**Protein content of stationary-phase Escherichia coli K-12 cells from an overnight LB culture (1 to 443 of 1774)**

Escherichia coli K-12 (MG1655) was grown overnight in LB at 37 °C until it reached stationary phase. Whole cells were then collected at the moment of dilution into fresh medium, before any outgrowth. Stationary-phase cells have stopped dividing, have exhausted the preferred nutrients in the broth and express starvation and stress programs, many of them under the sigma factor RpoS.

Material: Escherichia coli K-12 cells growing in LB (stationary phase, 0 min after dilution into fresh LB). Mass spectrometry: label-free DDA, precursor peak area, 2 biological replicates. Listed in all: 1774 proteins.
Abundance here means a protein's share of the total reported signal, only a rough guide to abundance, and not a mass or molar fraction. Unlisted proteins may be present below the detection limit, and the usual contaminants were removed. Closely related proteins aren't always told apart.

Gene name,Name,Abundance (%)
aceA,Isocitrate lyase,4.1
tufA,Elongation factor Tu 1,3.5
ompA,Outer membrane protein A,3.4
tnaA,Tryptophanase,2.2
groEL,Chaperonin GroEL,2.2
osmY,Osmotically-inducible protein Y,2.1
glpK,Glycerol kinase,2
dnaK,Chaperone protein DnaK,1.6
eno,Enolase,1.3
oppA,Periplasmic oligopeptide-binding protein OppA,1
kbp,Potassium binding protein Kbp,0.97
dppA,Dipeptide-binding protein,0.93
dps,DNA protection during starvation protein,0.87
aceB,Malate synthase A,0.86
mdh,Malate dehydrogenase,0.85
hdeA,Acid stress chaperone HdeA,0.85
gapA,Glyceraldehyde-3-phosphate dehydrogenase A,0.85
yjbJ,UPF0337 protein YjbJ,0.83
pflB,Formate acetyltransferase 1,0.8
pgk,Phosphoglycerate kinase,0.78
groES,Co-chaperonin GroES,0.76
rplB,Large ribosomal subunit protein uL2,0.7
gadB,Glutamate decarboxylase beta,0.69
crr,PTS system glucose-specific EIIA component,0.65
wrbA,NAD(P)H dehydrogenase (quinone),0.64
gatY,"D-tagatose-1,6-bisphosphate aldolase subunit GatY",0.63
fusA,Elongation factor G,0.63
rpsE,Small ribosomal subunit protein uS5,0.58
aceF,Dihydrolipoyllysine-residue acetyltransferase component of pyruvate dehydrogenase complex,0.57
rplF,Large ribosomal subunit protein uL6,0.55
mglB,D-galactose/methyl-galactoside binding periplasmic protein MglB,0.55
ahpC,Alkyl hydroperoxide reductase C,0.55
icd,Isocitrate dehydrogenase [NADP],0.55
rpsG,Small ribosomal subunit protein uS7,0.54
gpmA,"2,3-bisphosphoglycerate-dependent phosphoglycerate mutase",0.53
aceE,Pyruvate dehydrogenase E1 component,0.52
yqjD,Uncharacterized protein YqjD,0.52
rplC,Large ribosomal subunit protein uL3,0.51
rpoB,DNA-directed RNA polymerase subunit beta,0.5
osmC,Peroxiredoxin OsmC,0.49
clpB,Chaperone protein ClpB,0.49
rbsB,Ribose import binding protein RbsB,0.49
ompC,Outer membrane porin C,0.48
rpsT,Small ribosomal subunit protein bS20,0.47
glpD,Aerobic glycerol-3-phosphate dehydrogenase,0.47
rpsA,Small ribosomal subunit protein bS1,0.46
glnH,Glutamine-binding periplasmic protein,0.45
sucC,Succinate--CoA ligase [ADP-forming] subunit beta,0.45
grcA,Autonomous glycyl radical cofactor,0.45
acnB,Aconitate hydratase B,0.44
glpQ,"Glycerophosphodiester phosphodiesterase, periplasmic",0.44
acnA,Aconitate hydratase A,0.43
glyA,Serine hydroxymethyltransferase,0.43
tig,Trigger factor,0.43
rplA,Large ribosomal subunit protein uL1,0.43
rpsF,Small ribosomal subunit protein bS6,0.42
rplR,Large ribosomal subunit protein uL18,0.42
aldA,Lactaldehyde dehydrogenase,0.42
ihfA,Integration host factor subunit alpha,0.42
tsf,Elongation factor Ts,0.41
rpsD,Small ribosomal subunit protein uS4,0.41
hns,DNA-binding protein H-NS,0.4
talB,Transaldolase B,0.39
fliC,Flagellin,0.37
rplI,Large ribosomal subunit protein bL9,0.37
rpoC,DNA-directed RNA polymerase subunit beta',0.36
gltA,Citrate synthase,0.35
sucB,Dihydrolipoyllysine-residue succinyltransferase component of 2-oxoglutarate dehydrogenase complex,0.35
rpsB,Small ribosomal subunit protein uS2,0.34
hchA,Protein/nucleic acid deglycase 1,0.34
rplK,Large ribosomal subunit protein uL11,0.34
rpmG,Large ribosomal subunit protein bL33,0.34
rpsN,Small ribosomal subunit protein uS14,0.33
sdhA,Succinate dehydrogenase flavoprotein subunit,0.33
rpsJ,Small ribosomal subunit protein uS10,0.32
rpsU,Small ribosomal subunit protein bS21,0.31
tktB,Transketolase 2,0.3
sra,Stationary-phase-induced ribosome-associated protein,0.3
ygiW,Protein YgiW,0.29
sucD,Succinate--CoA ligase [ADP-forming] subunit alpha,0.28
rpoA,DNA-directed RNA polymerase subunit alpha,0.28
rplY,Large ribosomal subunit protein bL25,0.27
fbaA,Fructose-bisphosphate aldolase class 2,0.26
hdeB,Acid stress chaperone HdeB,0.25
modA,Molybdate-binding protein ModA,0.25
pykF,Pyruvate kinase I,0.24
atpD,ATP synthase subunit beta,0.24
rmf,Ribosome modulation factor,0.24
frr,Ribosome-recycling factor,0.23
rpsO,Small ribosomal subunit protein uS15,0.23
atpA,ATP synthase subunit alpha,0.23
rpsS,Small ribosomal subunit protein uS19,0.23
lpdA,Dihydrolipoyl dehydrogenase,0.22
degP,Periplasmic serine endoprotease DegP,0.22
serS,Serine--tRNA ligase,0.22
rplE,Large ribosomal subunit protein uL5,0.22
fbaB,Fructose-bisphosphate aldolase class 1,0.22
rplM,Large ribosomal subunit protein uL13,0.21
adk,Adenylate kinase,0.21
osmE,Osmotically-inducible putative lipoprotein OsmE,0.21
adhE,Bifunctional aldehyde-alcohol dehydrogenase AdhE,0.21
hupB,DNA-binding protein HU-beta,0.21
fabB,3-oxoacyl-[acyl-carrier-protein] synthase 1,0.21
deoB,Phosphopentomutase,0.21
pta,Phosphate acetyltransferase,0.2
rplO,Large ribosomal subunit protein uL15,0.2
gadC,Glutamate/gamma-aminobutyrate antiporter,0.2
sodA,Superoxide dismutase [Mn],0.2
rpsC,Small ribosomal subunit protein uS3,0.2
sucA,2-oxoglutarate dehydrogenase E1 component,0.2
ansB,L-asparaginase 2,0.2
fabI,Enoyl-[acyl-carrier-protein] reductase [NADH] FabI,0.2
rplD,Large ribosomal subunit protein uL4,0.19
ihfB,Integration host factor subunit beta,0.19
htpG,Chaperone protein HtpG,0.19
rpmB,Large ribosomal subunit protein bL28,0.19
rplW,Large ribosomal subunit protein uL23,0.19
pckA,Phosphoenolpyruvate carboxykinase (ATP),0.18
grxB,Glutaredoxin 2,0.18
trxA,Thioredoxin 1,0.18
rpmD,Large ribosomal subunit protein uL30,0.18
talA,Transaldolase A,0.18
rpsI,Small ribosomal subunit protein uS9,0.18
ridA,2-iminobutanoate/2-iminopropanoate deaminase,0.18
rpmE,Large ribosomal subunit protein bL31,0.18
rpsL,Small ribosomal subunit protein uS12,0.17
gabD,Succinate-semialdehyde dehydrogenase [NADP(+)] GabD,0.17
acs,Acetyl-coenzyme A synthetase,0.17
cysK,Cysteine synthase A,0.17
rplQ,Large ribosomal subunit protein bL17,0.17
rne,Ribonuclease E,0.17
katG,Catalase-peroxidase,0.17
ptsI,Phosphoenolpyruvate-protein phosphotransferase,0.17
yegP,UPF0339 protein YegP,0.16
rplS,Large ribosomal subunit protein bL19,0.16
ettA,Energy-dependent translational throttle protein EttA,0.16
slp,Outer membrane protein Slp,0.16
tcyJ,L-cystine-binding protein TcyJ,0.16
slyB,Outer membrane lipoprotein SlyB,0.15
aspA,Aspartate ammonia-lyase,0.15
maeB,NADP-dependent malic enzyme,0.15
tktA,Transketolase 1,0.15
ppa,Inorganic pyrophosphatase,0.15
hupA,DNA-binding protein HU-alpha,0.15
rplV,Large ribosomal subunit protein uL22,0.15
lysU,"Lysine--tRNA ligase, heat inducible",0.15
tpx,Thiol peroxidase,0.15
malE,Maltose/maltodextrin-binding periplasmic protein,0.15
agp,Glucose-1-phosphatase,0.15
yahK,Aldehyde reductase YahK,0.15
frdA,Fumarate reductase flavoprotein subunit,0.15
gabT,4-aminobutyrate aminotransferase GabT,0.14
ppiB,Peptidyl-prolyl cis-trans isomerase B,0.14
prpB,2-methylisocitrate lyase,0.14
artI,Putative ABC transporter arginine-binding protein 2,0.14
tar,Methyl-accepting chemotaxis protein II,0.14
rplU,Large ribosomal subunit protein bL21,0.14
pnp,Polyribonucleotide nucleotidyltransferase,0.14
elaB,Protein ElaB,0.14
rpsK,Small ribosomal subunit protein uS11,0.14
infB,Translation initiation factor IF-2,0.13
katE,Catalase HPII,0.13
arcA,Aerobic respiration control protein ArcA,0.13
skp,Chaperone protein Skp,0.13
rplL,Large ribosomal subunit protein bL12,0.13
gnd,"6-phosphogluconate dehydrogenase, decarboxylating",0.13
cspC,Cold shock-like protein CspC,0.13
rpmF,Large ribosomal subunit protein bL32,0.13
rplX,Large ribosomal subunit protein uL24,0.13
ompF,Outer membrane porin F,0.13
rplJ,Large ribosomal subunit protein uL10,0.13
ygdI,Uncharacterized lipoprotein YgdI,0.12
rho,Transcription termination factor Rho,0.12
maoP,Macrodomain Ori protein,0.12
rpsR,Small ribosomal subunit protein bS18,0.12
rpsP,Small ribosomal subunit protein bS16,0.12
glyS,Glycine--tRNA ligase beta subunit,0.12
tpiA,Triosephosphate isomerase,0.12
sodC,Superoxide dismutase [Cu-Zn],0.12
gatZ,"D-tagatose-1,6-bisphosphate aldolase subunit GatZ",0.12
yeaG,Serine/threonine kinase YeaG,0.11
rpmA,Large ribosomal subunit protein bL27,0.11
argT,Lysine/arginine/ornithine-binding periplasmic protein,0.11
narG,Respiratory nitrate reductase 1 alpha chain,0.11
sdhB,Succinate dehydrogenase iron-sulfur subunit,0.11
infC,Translation initiation factor IF-3,0.11
fkpA,FKBP-type peptidyl-prolyl cis-trans isomerase FkpA,0.11
cspE,Cold shock-like protein CspE,0.11
gadA,Glutamate decarboxylase alpha,0.11
yciG,Uncharacterized protein YciG,0.11
trpA,Tryptophan synthase alpha chain,0.11
rplN,Large ribosomal subunit protein uL14,0.11
fabG,3-oxoacyl-[acyl-carrier-protein] reductase FabG,0.11
gltI,Glutamate/aspartate import solute-binding protein,0.11
hdhA,7alpha-hydroxysteroid dehydrogenase,0.1
glcB,Malate synthase G,0.1
rpoD,RNA polymerase sigma factor RpoD,0.1
ybiT,Probable ATP-binding protein YbiT,0.1
luxS,S-ribosylhomocysteine lyase,0.1
rpsH,Small ribosomal subunit protein uS8,0.099
ompT,Protease 7,0.098
pfkB,ATP-dependent 6-phosphofructokinase isozyme 2,0.098
hslU,ATP-dependent protease ATPase subunit HslU,0.097
glpA,Anaerobic glycerol-3-phosphate dehydrogenase subunit A,0.096
ftsH,ATP-dependent zinc metalloprotease FtsH,0.096
rplP,Large ribosomal subunit protein uL16,0.096
ppsA,Phosphoenolpyruvate synthase,0.095
gntR,HTH-type transcriptional regulator GntR,0.094
grpE,Protein GrpE,0.094
ompX,Outer membrane protein X,0.093
kdsA,2-dehydro-3-deoxyphosphooctonate aldolase,0.093
aspC,Aspartate aminotransferase,0.093
ompR,DNA-binding dual transcriptional regulator OmpR,0.092
prpC,2-methylcitrate synthase,0.091
prpD,2-methylcitrate dehydratase,0.091
mreB,Cell shape-determining protein MreB,0.091
hldD,ADP-L-glycero-D-manno-heptose-6-epimerase,0.09
pykA,Pyruvate kinase II,0.09
accD,Acetyl-coenzyme A carboxylase carboxyl transferase subunit beta,0.089
putA,Bifunctional protein PutA,0.088
surA,Chaperone SurA,0.088
uspF,Universal stress protein F,0.087
alaS,Alanine--tRNA ligase,0.086
ybjP,Uncharacterized lipoprotein YbjP,0.085
ydcH,Uncharacterized protein YdcH,0.084
cydA,Cytochrome bd-I ubiquinol oxidase subunit 1,0.084
hflK,Modulator of FtsH protease HflK,0.083
ptsH,Phosphocarrier protein HPr,0.082
nuoF,NADH-quinone oxidoreductase subunit F,0.082
rpsQ,Small ribosomal subunit protein uS17,0.082
yajO,1-deoxyxylulose-5-phosphate synthase YajO,0.082
ybgS,Uncharacterized protein YbgS,0.082
purA,Adenylosuccinate synthetase,0.081
accA,Acetyl-coenzyme A carboxylase carboxyl transferase subunit alpha,0.081
fumA,"Fumarate hydratase class I, aerobic",0.08
leuS,Leucine--tRNA ligase,0.08
uxuA,Mannonate dehydratase,0.079
eda,KHG/KDPG aldolase,0.079
ydgA,Protein YdgA,0.078
poxB,Pyruvate dehydrogenase [ubiquinone],0.078
damX,Cell division protein DamX,0.077
rplT,Large ribosomal subunit protein bL20,0.076
dkgA,Methylglyoxal reductase DkgA,0.075
pepD,Cytosol non-specific dipeptidase,0.075
nuoG,NADH-quinone oxidoreductase subunit G,0.074
prlC,Oligopeptidase A,0.074
ygaM,Uncharacterized protein YgaM,0.074
ybaY,Uncharacterized lipoprotein YbaY,0.073
ompW,Outer membrane protein W,0.073
mlaC,Intermembrane phospholipid transport system binding protein MlaC,0.072
acpP,Acyl carrier protein,0.072
aldB,Aldehyde dehydrogenase B,0.072
kbl,2-amino-3-ketobutyrate coenzyme A ligase,0.072
aspS,Aspartate--tRNA ligase,0.071
minD,Septum site-determining protein MinD,0.071
lon,Lon protease,0.071
rpiA,Ribose-5-phosphate isomerase A,0.071
selD,"Selenide, water dikinase",0.07
acrA,Multidrug efflux pump subunit AcrA,0.07
upp,Uracil phosphoribosyltransferase,0.07
yaeH,UPF0325 protein YaeH,0.07
proS,Proline--tRNA ligase,0.07
thrS,Threonine--tRNA ligase,0.07
prs,Ribose-phosphate pyrophosphokinase,0.069
ppiD,Periplasmic chaperone PpiD,0.069
dapD,"2,3,4,5-tetrahydropyridine-2,6-dicarboxylate N-succinyltransferase",0.069
nfuA,Fe/S biogenesis protein NfuA,0.069
uspA,Universal stress protein A,0.068
cbpA,Curved DNA-binding protein,0.068
deoC,Deoxyribose-phosphate aldolase,0.068
msyB,Acidic protein MsyB,0.067
nusA,Transcription termination/antitermination protein NusA,0.066
ndk,Nucleoside diphosphate kinase,0.066
tolB,Tol-Pal system protein TolB,0.066
ytfQ,Galactofuranose-binding protein YtfQ,0.066
fklB,FKBP-type 22 kDa peptidyl-prolyl cis-trans isomerase,0.066
glnA,Glutamine synthetase,0.065
rpmH,Large ribosomal subunit protein bL34,0.065
rpoS,RNA polymerase sigma factor RpoS,0.065
ugpB,sn-glycerol-3-phosphate-binding periplasmic protein UgpB,0.062
ydgH,Protein YdgH,0.062
ecnB,Entericidin B,0.062
iscS,Cysteine desulfurase IscS,0.061
atpG,ATP synthase gamma chain,0.061
ppc,Phosphoenolpyruvate carboxylase,0.061
spy,Periplasmic chaperone Spy,0.061
pheS,Phenylalanine--tRNA ligase alpha subunit,0.06
rluD,Ribosomal large subunit pseudouridine synthase D,0.06
greA,Transcription elongation factor GreA,0.06
valS,Valine--tRNA ligase,0.06
bamA,Outer membrane protein assembly factor BamA,0.06
ftsZ,Cell division protein FtsZ,0.059
glnQ,Glutamine transport ATP-binding protein GlnQ,0.059
ddlB,D-alanine--D-alanine ligase B,0.059
sodB,Superoxide dismutase [Fe],0.059
fldA,Flavodoxin 1,0.059
gatA,PTS system galactitol-specific EIIA component,0.058
narH,Respiratory nitrate reductase 1 beta chain,0.058
flu,Antigen 43,0.057
uspG,Universal stress protein UP12,0.057
ileS,Isoleucine--tRNA ligase,0.057
nusG,Transcription termination/antitermination protein NusG,0.057
yajQ,Nucleotide-binding protein YajQ,0.057
yjdM,Protein YjdM,0.056
pgi,Glucose-6-phosphate isomerase,0.056
gltX,Glutamate--tRNA ligase,0.056
pgm,Phosphoglucomutase,0.056
glpT,Glycerol-3-phosphate transporter,0.055
yebC,Probable transcriptional regulatory protein YebC,0.055
glpB,Anaerobic glycerol-3-phosphate dehydrogenase subunit B,0.054
pheT,Phenylalanine--tRNA ligase beta subunit,0.054
yghA,Uncharacterized oxidoreductase YghA,0.054
yahO,Uncharacterized protein YahO,0.054
menB,"1,4-dihydroxy-2-naphthoyl-CoA synthase",0.054
ybiS,"Probable L,D-transpeptidase YbiS",0.053
nuoC,NADH-quinone oxidoreductase subunit C/D,0.053
hflC,Modulator of FtsH protease HflC,0.053
lpp,Major outer membrane lipoprotein Lpp,0.053
gyrA,DNA gyrase subunit A,0.053
gcvT,Aminomethyltransferase,0.053
ispG,4-hydroxy-3-methylbut-2-en-1-yl diphosphate synthase (flavodoxin),0.053
rpsM,Small ribosomal subunit protein uS13,0.052
trpB,Tryptophan synthase beta chain,0.051
csrA,Carbon storage regulator,0.051
bamC,Outer membrane protein assembly factor BamC,0.051
pepT,Peptidase T,0.05
glaH,Glutarate 2-hydroxylase,0.05
pepB,Peptidase B,0.05
ychF,Ribosome-binding ATPase YchF,0.049
ackA,Acetate kinase,0.049
mdtE,Multidrug resistance protein MdtE,0.049
tsr,Methyl-accepting chemotaxis protein I,0.048
trpS,Tryptophan--tRNA ligase,0.048
fabD,Malonyl CoA-acyl carrier protein transacylase,0.048
guaB,Inosine-5'-monophosphate dehydrogenase,0.048
astC,Succinylornithine transaminase,0.047
pyrG,CTP synthase,0.047
pepN,Aminopeptidase N,0.047
ydcS,Bifunctional polyhydroxybutyrate synthase / ABC transporter periplasmic binding protein,0.047
ycaC,Probable hydrolase YcaC,0.047
pfkA,ATP-dependent 6-phosphofructokinase isozyme 1,0.046
pgl,6-phosphogluconolactonase,0.046
malM,Maltose operon periplasmic protein,0.046
gcvP,Glycine dehydrogenase (decarboxylating),0.046
potD,Spermidine/putrescine-binding periplasmic protein,0.045
tolC,Outer membrane protein TolC,0.045
gnsB,Protein GnsB,0.045
sdhD,Succinate dehydrogenase hydrophobic membrane anchor subunit,0.045
dadA,D-amino acid dehydrogenase,0.044
prfB,Peptide chain release factor RF2,0.044
ilvB,Acetolactate synthase isozyme 1 large subunit,0.044
cpdB,"2',3'-cyclic-nucleotide 2'-phosphodiesterase/3'-nucleotidase",0.044
yqhD,NADPH-dependent aldehyde reductase YqhD,0.044
lrp,Leucine-responsive regulatory protein,0.044
frdB,Fumarate reductase iron-sulfur subunit,0.044
acuI,Probable acrylyl-CoA reductase AcuI,0.043
gyrB,DNA gyrase subunit B,0.042
tmaR,Pole-localizer protein TmaR,0.042
sthA,Soluble pyridine nucleotide transhydrogenase,0.041
msrB,Peptide methionine sulfoxide reductase MsrB,0.041
tdcE,PFL-like enzyme TdcE,0.041
ynhG,"Probable L,D-transpeptidase YnhG",0.041
pepP,Xaa-Pro aminopeptidase,0.041
fumC,Fumarate hydratase class II,0.041
dnaJ,Chaperone protein DnaJ,0.041
ydeI,Uncharacterized protein YdeI,0.041
dksA,RNA polymerase-binding transcription factor DksA,0.041
recA,Protein RecA,0.04
treA,Periplasmic trehalase,0.04
nuoB,NADH-quinone oxidoreductase subunit B,0.04
glmM,Phosphoglucosamine mutase,0.04
raiA,Ribosome-associated inhibitor A,0.04
thrC,Threonine synthase,0.04
carB,Carbamoyl phosphate synthase large chain,0.04
udp,Uridine phosphorylase,0.039
crp,DNA-binding transcriptional dual regulator CRP,0.039
gpmI,"2,3-bisphosphoglycerate-independent phosphoglycerate mutase",0.039
iscU,Iron-sulfur cluster assembly scaffold protein IscU,0.039
ymdF,Uncharacterized protein YmdF,0.039
rraA,Regulator of ribonuclease activity A,0.039
degQ,Periplasmic pH-dependent serine endoprotease DegQ,0.038
lsrB,Autoinducer 2-binding protein LsrB,0.038
ydfG,NADP-dependent 3-hydroxy acid dehydrogenase YdfG,0.038
pepQ,Xaa-Pro dipeptidase,0.038
patD,Gamma-aminobutyraldehyde dehydrogenase,0.038
garR,2-hydroxy-3-oxopropionate reductase,0.037
galU,UTP--glucose-1-phosphate uridylyltransferase,0.037
accC,Biotin carboxylase,0.037
dcrB,Inner membrane lipoprotein DcrB,0.036
fabA,3-hydroxydecanoyl-[acyl-carrier-protein] dehydratase,0.036
thrA,Bifunctional aspartokinase/homoserine dehydrogenase 1,0.036
pspA,Phage shock protein A,0.036
cpxR,Transcriptional regulatory protein CpxR,0.036
asd,Aspartate-semialdehyde dehydrogenase,0.036
zwf,Glucose-6-phosphate 1-dehydrogenase,0.036
ppnP,Pyrimidine/purine nucleoside phosphorylase,0.036
qorA,Quinone oxidoreductase 1,0.036
yccJ,Uncharacterized protein YccJ,0.035
secA,Protein translocase subunit SecA,0.035
sseA,3-mercaptopyruvate sulfurtransferase,0.035
gldA,Glycerol dehydrogenase,0.035
manX,PTS system mannose-specific EIIAB component,0.034
slyD,FKBP-type peptidyl-prolyl cis-trans isomerase SlyD,0.034
uspE,Universal stress protein E,0.034
yghU,Disulfide-bond oxidoreductase YghU,0.034
typA,GTP-binding protein TypA/BipA,0.034
metG,Methionine--tRNA ligase,0.034
lpoA,Penicillin-binding protein activator LpoA,0.033
yciE,Protein YciE,0.033
proC,Pyrroline-5-carboxylate reductase,0.033
ydcL,Uncharacterized lipoprotein YdcL,0.033
yeeZ,Protein YeeZ,0.033
deoD,Purine nucleoside phosphorylase DeoD-type,0.033
rpmC,Large ribosomal subunit protein uL29,0.033
ybeL,Uncharacterized protein YbeL,0.033
aphA,Class B acid phosphatase,0.033
ygfZ,tRNA-modifying protein YgfZ,0.033
hisJ,Histidine-binding periplasmic protein,0.033
bcp,Peroxiredoxin Bcp,0.032
pal,Peptidoglycan-associated lipoprotein,0.032
cyoA,Cytochrome bo(3) ubiquinol oxidase subunit 2,0.032
panC,Pantothenate synthetase,0.032
polA,DNA polymerase I,0.031
add,Adenosine deaminase,0.031
nadE,NH(3)-dependent NAD(+) synthetase,0.031
ahpF,Alkyl hydroperoxide reductase subunit F,0.031
yfeX,Dye-decolorizing peroxidase YfeX,0.031
ybeZ,PhoH-like protein,0.031
moaB,Molybdenum cofactor biosynthesis protein B,0.03
dapA,4-hydroxy-tetrahydrodipicolinate synthase,0.03
rodZ,Cytoskeleton protein RodZ,0.03
manA,Mannose-6-phosphate isomerase,0.03
yhbO,Protein/nucleic acid deglycase 2,0.03
prc,Tail-specific protease,0.03
hemL,"Glutamate-1-semialdehyde 2,1-aminomutase",0.03
murA,UDP-N-acetylglucosamine 1-carboxyvinyltransferase,0.03
tdh,L-threonine 3-dehydrogenase,0.029
metQ,D-methionine-binding lipoprotein MetQ,0.029
accB,Biotin carboxyl carrier protein of acetyl-CoA carboxylase,0.029
malP,Maltodextrin phosphorylase,0.029
yebF,Protein YebF,0.029
grxC,Glutaredoxin 3,0.029
hldE,Bifunctional protein HldE,0.029

Besides translation factors, chaperones and glycolytic enzymes, the list carries clear marks of starvation in spent LB. Both glyoxylate-shunt enzymes are prominent: isocitrate lyase (AceA) ranks first and malate synthase (AceB) is also near the top. So are tryptophanase (TnaA), stress proteins such as OsmY, Dps and HdeA, and periplasmic peptide-binding proteins such as OppA and DppA. Values are each protein's share of the total protein signal, not absolute amounts.